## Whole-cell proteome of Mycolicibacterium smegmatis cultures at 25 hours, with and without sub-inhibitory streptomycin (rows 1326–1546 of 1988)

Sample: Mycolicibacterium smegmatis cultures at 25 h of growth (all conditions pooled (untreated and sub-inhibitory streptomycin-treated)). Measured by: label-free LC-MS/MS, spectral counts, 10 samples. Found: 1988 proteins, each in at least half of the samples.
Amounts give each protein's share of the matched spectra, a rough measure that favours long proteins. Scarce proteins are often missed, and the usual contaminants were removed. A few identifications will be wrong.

* glyoxalase family protein (MSMEG_0608)  0.013%, detected in 9 of 10
* secreted protein (MSMEG_6482)  0.013%, detected in 9 of 10
* Decaprenyl diphosphate synthase (uppS)  0.013%, detected in 8 of 10
* 2-deoxy-scyllo-inosamine dehydrogenase (MSMEG_1370)  0.013%, detected in 8 of 10
* TetR-family protein regulatory protein (MSMEG_0363)  0.013%, detected in 9 of 10
* Lipoprotein (MSMEG_5017)  0.013%
* signal recognition particle-docking protein FtsY (ftsY)  0.013%, detected in 9 of 10
* Cell wall synthesis protein Wag31 (MSMEG_0050)  0.013%, detected in 9 of 10
* conserved hypothetical protein (MSMEG_3027)  0.013%, detected in 9 of 10
* enoyl-CoA hydratase (MSMEG_1331)  0.013%, detected in 8 of 10
* two-component system response regulator (MSMEG_4969)  0.013%, detected in 9 of 10
* excinuclease ABC, A subunit (uvrA)  0.013%, detected in 9 of 10
* RNA polymerase sigma-70 factor (MSMEG_1599)  0.013%, detected in 9 of 10
* Glutamate 5-kinase (proB)  0.013%, detected in 9 of 10
* MSMEG_1041  0.013%
* Glyoxalase-like domain-containing protein (MSMEG_2620)  0.013%
* leucine-responsive regulatory protein (MSMEG_1763)  0.013%, detected in 9 of 10
* transcriptional regulator, MerR family protein (MSMEG_3646)  0.013%
* AMP-dependent synthetase and ligase (MSMEG_5650)  0.013%, detected in 7 of 10
* putative hydrolase (MSMEG_6906)  0.013%, detected in 8 of 10
* ESX-1 secretion system protein EccA1 (eccA1)  0.013%, detected in 9 of 10
* glycerol dehydratase large subunit (MSMEG_6321)  0.013%, detected in 8 of 10
* Uncharacterized protein (MSMEG_3328)  0.013%
* ATPase associated with various cellular activities (MSMEG_4583)  0.013%, detected in 8 of 10
* DUF732 domain-containing protein (MSMEG_6395)  0.013%
* D-isomer specific 2-hydroxyacid dehydrogenase (MSMEG_6126)  0.013%, detected in 7 of 10
* DUF427 domain-containing protein (MSMEG_6469)  0.013%
* deoxyribonuclease (MSMEG_5440)  0.013%, detected in 8 of 10
* malto-oligosyltrehalose trehalohydrolase (treZ)  0.013%
* putative acyl-CoA dehydrogenase (MSMEG_5906)  0.013%, detected in 7 of 10
* peptidase M22, glycoprotease (MSMEG_1578)  0.013%
* DUF2469 family protein (MSMEG_2443)  0.013%, detected in 8 of 10
* Roadblock/LC7 domain protein (MSMEG_1638)  0.013%
* glucose-methanol-choline oxidoreductase (MSMEG_1428)  0.013%, detected in 9 of 10
* Secreted protein (MSMEG_0423)  0.013%, detected in 5 of 10
* monooxygenase (MSMEG_5732)  0.013%, detected in 9 of 10
* sulfate ABC transporter, ATP-binding protein (cysA)  0.013%
* PIN like domain-containing protein (MSMEG_2826)  0.013%, detected in 8 of 10
* RsbW protein (MSMEG_1803)  0.013%, detected in 9 of 10
* Cell entry (Mce) related family protein (MSMEG_1077)  0.013%, detected in 8 of 10
* transcription elongation factor GreA (MSMEG_6292)  0.013%, detected in 8 of 10
* metallo-beta-lactamase family protein (MSMEG_6190)  0.013%, detected in 8 of 10
* PTS system, Fru family protein, IIABC components (MSMEG_0085)  0.013%, detected in 9 of 10
* arylsulfatase (MSMEG_1451)  0.013%, detected in 9 of 10
* ParD-like antitoxin of type II toxin-antitoxin system (MSMEG_3435)  0.013%
* Coproporphyrin III ferrochelatase (cpfC)  0.012%, detected in 7 of 10
* ABC transporter ATP-binding protein (MSMEG_5571)  0.012%
* UPF0336 protein MSMEG_1342 (MSMEG_1342)  0.012%
* D-alanyl-D-alanine carboxypeptidase (MSMEG_2433)  0.012%, detected in 9 of 10
* Hydrolase (MSMEG_1078)  0.012%
* asparagine synthase (glutamine-hydrolyzing) (asnB)  0.012%
* 3-hydroxyisobutyrate dehydrogenase family protein (MSMEG_5884)  0.012%
* ABC1 family protein (MSMEG_1954)  0.012%, detected in 9 of 10
* acyltransferase family protein (MSMEG_6409)  0.012%, detected in 8 of 10
* putative enoyl-CoA hydratase (MSMEG_6558)  0.012%, detected in 8 of 10
* Hydrolase, alpha/beta fold family protein, putative (MSMEG_1655)  0.012%, detected in 9 of 10
* putative membrane protein (MSMEG_3144)  0.012%, detected in 9 of 10
* Uncharacterized protein (MSMEG_5484)  0.012%, detected in 9 of 10
* cytochrome P450-terp (MSMEG_1429)  0.012%, detected in 7 of 10
* dTDP-4-dehydrorhamnose 3,5-epimerase (rmlC)  0.012%, detected in 9 of 10
* glucitol operon repressor (MSMEG_0087)  0.012%, detected in 8 of 10
* Suppressor of fused-like domain-containing protein (MSMEG_5057)  0.012%
* saccharopine dehydrogenase (lys1)  0.012%, detected in 9 of 10
* ion-transporting ATPase (MSMEG_6195)  0.012%, detected in 9 of 10
* Limonene-1,2-epoxide hydrolase domain-containing protein (MSMEG_2698)  0.012%, detected in 8 of 10
* Trehalose-6-phosphate synthase (otsA)  0.012%, detected in 9 of 10
* Pup deamidase/depupylase (dop)  0.012%, detected in 9 of 10
* 2-oxo-4-hydroxy-4-carboxy-5-ureidoimidazoline decarboxylase (MSMEG_1294)  0.012%, detected in 8 of 10
* Metallo-beta-lactamase domain-containing protein (MSMEG_5509)  0.012%, detected in 8 of 10
* antigen 85-C (MSMEG_6396)  0.012%, detected in 8 of 10
* SMP-30/Gluconolactonase/LRE-like region domain-containing protein (MSMEG_5629)  0.012%, detected in 8 of 10
* LUD domain-containing protein (MSMEG_0593)  0.012%, detected in 8 of 10
* endoribonuclease L-PSP family protein (MSMEG_6875)  0.012%, detected in 6 of 10
* haloacid dehalogenase, type II (dehII)  0.012%, detected in 8 of 10
* coenzyme A transferase, subunit B (MSMEG_6003)  0.012%, detected in 8 of 10
* nitrilase/cyanide hydratase and apolipoprotein N-acyltransferase (MSMEG_3347)  0.012%, detected in 8 of 10
* serine esterase, cutinase family protein (MSMEG_6354)  0.012%, detected in 8 of 10
* Serine aminopeptidase S33 domain-containing protein (MSMEG_6029)  0.012%, detected in 8 of 10
* Uncharacterized protein (MSMEG_3819)  0.012%, detected in 7 of 10
* lipid-transfer protein (MSMEG_3844)  0.012%, detected in 7 of 10
* KANL3/Tex30 alpha/beta hydrolase-like domain-containing protein (MSMEG_0824)  0.012%, detected in 9 of 10
* glutaredoxin 2 (MSMEG_0951)  0.012%, detected in 9 of 10
* antar domain protein (MSMEG_6741)  0.012%, detected in 8 of 10
* hydrogenase accessory protein HypB (hypB)  0.012%
* haloacid dehalogenase, type II (MSMEG_4059)  0.012%, detected in 7 of 10
* acyl-CoA synthase (MSMEG_3767)  0.012%, detected in 7 of 10
* succinate dehydrogenase, cytochrome b556 subunit (sdhC)  0.012%, detected in 8 of 10
* succinic semialdehyde dehydrogenase (MSMEG_0889)  0.012%, detected in 8 of 10
* Response regulator MprA (mprA)  0.012%, detected in 8 of 10
* DUF1214 domain-containing protein (MSMEG_5932)  0.012%, detected in 7 of 10
* sulfate/thiosulfate import ATP-binding protein CysA 2 (MSMEG_6521)  0.012%, detected in 6 of 10
* Oxidoreductase, zinc-binding dehydrogenase family protein (MSMEG_0097)  0.012%
* Probable nicotinate-nucleotide adenylyltransferase (nadD)  0.012%, detected in 7 of 10
* Coenzyme A biosynthesis bifunctional protein CoaBC (coaBC)  0.012%, detected in 7 of 10
* Monoacylglycerol lipase (MSMEG_0220)  0.012%
* Hydrolase, nudix family protein, putative (MSMEG_1827)  0.012%, detected in 9 of 10
* oxidoreductase (MSMEG_6747)  0.012%, detected in 9 of 10
* phosphoglycolate phosphatase, chromosomal (MSMEG_4183)  0.012%
* universal stress protein family protein (MSMEG_5733)  0.012%
* ABC transporter, ATP-binding protein (MSMEG_1366)  0.012%
* GntR-family protein transcriptional regulator (MSMEG_2173)  0.011%, detected in 9 of 10
* ABC transporter, ATP-binding protein (MSMEG_6309)  0.011%
* putative secreted alanine rich protein (MSMEG_2761)  0.011%
* metal-dependent phosphohydrolase, HD subdomain (MSMEG_3357)  0.011%, detected in 7 of 10
* Formate-dependent phosphoribosylglycinamide formyltransferase (purT)  0.011%, detected in 8 of 10
* Alpha/beta hydrolase family protein (MSMEG_1567)  0.011%
* glycine/D-amino acid oxidase (MSMEG_6471)  0.011%, detected in 9 of 10
* diol dehydrase gamma subunit (MSMEG_6320)  0.011%, detected in 6 of 10
* exodeoxyribonuclease III (xth)  0.011%, detected in 9 of 10
* molybdenum cofactor synthesis domain protein (MSMEG_5702)  0.011%
* domain of unknown function (306) family protein (MSMEG_2661)  0.011%
* DUF7159 domain-containing protein (MSMEG_1188)  0.011%
* sugar ABC transporter ATP-binding protein (MSMEG_4656)  0.011%, detected in 5 of 10
* 5'-3' exonuclease (MSMEG_3883)  0.011%, detected in 9 of 10
* Aminoglycoside phosphotransferase (MSMEG_1006)  0.011%
* probable cutinase (MSMEG_1526)  0.011%, detected in 9 of 10
* molybdopterin biosynthesis protein MoeA 1 (MSMEG_5470)  0.011%, detected in 9 of 10
* Mucin (MSMEG_4399)  0.011%, detected in 9 of 10
* iron repressor protein (MSMEG_2652)  0.011%, detected in 9 of 10
* Uncharacterized protein (MSMEG_1758)  0.011%
* ferric uptake regulation protein (MSMEG_4487)  0.011%
* acyl dehydratase (MSMEG_6560)  0.011%, detected in 8 of 10
* Enoyl-CoA hydratase EchA19 (echA19)  0.011%, detected in 9 of 10
* oxidoreductase (MSMEG_3663)  0.011%
* alcohol dehydrogenase (MSMEG_3464)  0.011%, detected in 7 of 10
* General stress protein 17M-like domain-containing protein (MSMEG_5062)  0.011%
* Uncharacterized protein (MSMEG_5325)  0.011%, detected in 8 of 10
* phosphoglycerate mutase family protein (MSMEG_6416)  0.011%, detected in 8 of 10
* MSMEG_1852  0.011%, detected in 9 of 10
* aldehyde dehydrogenase (NAD) family protein (MSMEG_5859)  0.011%, detected in 8 of 10
* acyl-CoA thioesterase II (MSMEG_3228)  0.011%
* Haemophore haem-binding domain-containing protein (MSMEG_0242)  0.011%, detected in 9 of 10
* RNA polymerase sigma-70 factor, family protein (MSMEG_0219)  0.011%
* Catalase-related peroxidase (MSMEG_3708)  0.011%, detected in 9 of 10
* Glutaryl-CoA dehydrogenase (MSMEG_2466)  0.011%, detected in 8 of 10
* phosphoglycerate mutase (MSMEG_4305)  0.011%, detected in 9 of 10
* putative transcriptional regulatory protein (MSMEG_6913)  0.011%
* DinB superfamily protein (MSMEG_1356)  0.011%
* ATP-dependent transcriptional regulator (MSMEG_1598)  0.011%, detected in 8 of 10
* GTP-binding protein EngA (MSMEG_3738)  0.011%, detected in 8 of 10
* cyclase/dehydrase family protein (MSMEG_0129)  0.011%, detected in 9 of 10
* amidohydrolase 2 (MSMEG_0362)  0.011%, detected in 7 of 10
* phosphotransferase enzyme family protein (MSMEG_3846)  0.011%, detected in 8 of 10
* FAD-containing monooxygenase EthA (ethA)  0.011%, detected in 8 of 10
* short chain dehydrogenase (MSMEG_1894)  0.011%, detected in 9 of 10
* enoyl-CoA hydratase (MSMEG_6001)  0.011%
* adenine deaminase (MSMEG_2465)  0.011%, detected in 9 of 10
* Transcriptional regulator MraZ (mraZ)  0.011%, detected in 8 of 10
* ABC Fe3+-siderophores transporter, periplasmic binding protein (MSMEG_4561)  0.011%, detected in 8 of 10
* Pup--protein ligase (pafA)  0.011%, detected in 8 of 10
* translocase  0.011%, detected in 8 of 10
* Uracil phosphoribosyltransferase (MSMEG_3472)  0.011%, detected in 8 of 10
* guanylate kinase (MSMEG_3051)  0.011%, detected in 9 of 10
* CBS domain protein (MSMEG_3637)  0.011%, detected in 8 of 10
* acetoin(diacetyl) reductase (MSMEG_5020)  0.011%, detected in 7 of 10
* Alanine dehydrogenase (ald)  0.011%, detected in 8 of 10
* biotin sulfoxide reductase (MSMEG_2738)  0.01%, detected in 7 of 10
* Putative pterin-4-alpha-carbinolamine dehydratase (MSMEG_5150)  0.01%, detected in 9 of 10
* LppZ protein (MSMEG_2369)  0.01%
* cyclase/dehydrase (MSMEG_4251)  0.01%, detected in 7 of 10
* 3-hydroxybutyrate dehydrogenase (MSMEG_6026)  0.01%
* acyl-CoA dehydrogenase (MSMEG_5907)  0.01%, detected in 9 of 10
* periplasmic binding protein (MSMEG_4560)  0.01%, detected in 9 of 10
* acyl-ACP thioesterase superfamily protein (MSMEG_0909)  0.01%
* PPE family protein (MSMEG_5989)  0.01%, detected in 9 of 10
* translation initiation factor IF-2 protein (MSMEG_0069)  0.01%, detected in 8 of 10
* carveol dehydrogenase (MSMEG_2687)  0.01%, detected in 9 of 10
* alcohol dehydrogenase (MSMEG_2048)  0.01%
* tRNA pseudouridine synthase B (truB)  0.01%, detected in 8 of 10
* hemerythrin HHE cation binding domain subfamily protein, putative (MSMEG_6212)  0.01%, detected in 9 of 10
* Ribosomal RNA small subunit methyltransferase H (rsmH)  0.01%, detected in 9 of 10
* [NAD+] benzaldehyde dehydrogenase (MSMEG_4165)  0.01%, detected in 7 of 10
* riboflavin biosynthesis protein RibD (ribD)  0.01%, detected in 7 of 10
* phosphoglycerate mutase family protein (MSMEG_4579)  0.01%
* EvbL (MSMEG_6750)  0.01%, detected in 8 of 10
* HIT family protein hydrolase (MSMEG_2932)  0.01%, detected in 8 of 10
* polyphosphate kinase 2 superfamily protein (MSMEG_0915)  0.01%
* ABC transporter ATP-binding protein (MSMEG_3056)  0.01%
* Intersectin-EH binding protein Ibp1 (MSMEG_3482)  0.01%
* DUF3073 domain-containing protein (MSMEG_5797)  0.01%, detected in 9 of 10
* Imidazole glycerol phosphate synthase subunit HisF (hisF)  0.01%, detected in 8 of 10
* 3-oxoacyl-[acyl-carrier-protein] reductase (MSMEG_2536)  0.01%, detected in 8 of 10
* 4-alpha-glucanotransferase (malQ)  0.01%, detected in 8 of 10
* amidophosphoribosyltransferase (purF)  0.01%
* ribose transport ATP-binding protein RbsA (MSMEG_3602)  0.01%
* ESX-1 secretion-associated protein EspH (MSMEG_0080)  0.01%, detected in 9 of 10
* ABC transporter, ATPase subunit (MSMEG_3108)  0.01%, detected in 8 of 10
* cyclopropane-fatty-acyl-phospholipid synthase 1 (MSMEG_3538)  0.0099%, detected in 9 of 10
* GTP-binding protein LepA (lepA)  0.0099%, detected in 9 of 10
* Galactofuranosyltransferase GlfT2 (glfT2)  0.0099%
* short chain dehydrogenase (MSMEG_6011)  0.0099%, detected in 7 of 10
* Phosphatidylserine decarboxylase proenzyme (psd)  0.0099%
* alkylhydroperoxidase AhpD core (MSMEG_5319)  0.0099%, detected in 9 of 10
* Luciferase-like domain-containing protein (MSMEG_1514)  0.0099%, detected in 8 of 10
* Lsr2 protein (MSMEG_6092)  0.0099%
* acyl-CoA dehydrogenase (MSMEG_4832)  0.0099%, detected in 8 of 10
* ppe family protein (MSMEG_0064)  0.0098%, detected in 7 of 10
* Nuclear transport factor 2 family protein (MSMEG_5865)  0.0098%, detected in 9 of 10
* retinol dehydrogenase 13 (MSMEG_5430)  0.0098%, detected in 7 of 10
* 3-ketosteroid-9-alpha-monooxygenase, ferredoxin reductase component (kshB)  0.0098%
* 4-carboxymuconolactone decarboxylase (MSMEG_6150)  0.0098%, detected in 9 of 10
* Polyprenol monophosphomannose synthase (ppm1)  0.0098%, detected in 7 of 10
* HpcH/HpaI aldolase/citrate lyase family protein, putative (MSMEG_2667)  0.0098%, detected in 9 of 10
* Anti-sigma factor RshA (rshA)  0.0098%, detected in 8 of 10
* ABC1 family protein (MSMEG_1353)  0.0098%, detected in 8 of 10
* transcriptional regulator, TetR family protein (MSMEG_2553)  0.0098%, detected in 9 of 10
* alcohol dehydrogenase 1 (MSMEG_1138)  0.0097%, detected in 9 of 10
* Decaprenylphosphoryl-2-keto-beta-D-erythro-pentose reductase (dprE2)  0.0097%, detected in 8 of 10
* D-amino acid deaminase (MSMEG_6095)  0.0097%, detected in 5 of 10
* acetyl-/propionyl-coenzyme A carboxylase alpha chain (MSMEG_0334)  0.0097%, detected in 6 of 10
* cob(I)alamin adenosyltransferase (cobO)  0.0097%, detected in 8 of 10
* GTP cyclohydrolase II (MSMEG_1038)  0.0096%, detected in 7 of 10
* molybdate ABC transporter, periplasmic molybdate-binding protein (modA)  0.0096%, detected in 9 of 10
* methylmalonyl-CoA carboxyltransferase 12S subunit (MSMEG_6577)  0.0096%, detected in 8 of 10
* Probable monoacyl phosphatidylinositol tetramannoside-binding protein LpqW (MSMEG_5130)  0.0096%, detected in 8 of 10
* IolE protein (MSMEG_4665)  0.0096%, detected in 8 of 10
* Four-carbon acid sugar kinase family protein (MSMEG_0897)  0.0095%, detected in 8 of 10
* Thymidylate synthase (thyA)  0.0095%, detected in 8 of 10
* MarR-family protein transcriptional regulator (MSMEG_4471)  0.0095%, detected in 8 of 10
* Transcriptional repressor NrdR (nrdR)  0.0094%, detected in 8 of 10
* L-serine ammonia-lyase (sdaA)  0.0094%, detected in 6 of 10